## PPOX – Protoporphyrinogen oxidase in Gallus gallus

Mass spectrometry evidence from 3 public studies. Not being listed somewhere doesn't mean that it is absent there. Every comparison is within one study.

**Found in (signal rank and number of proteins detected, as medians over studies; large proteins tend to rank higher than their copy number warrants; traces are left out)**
- DT40 cells — no. 1300 of 4100 (1 study)
- liver — no. 2300 of 5300 (1 study)
- brain — no. 2800 of 6300 (1 study)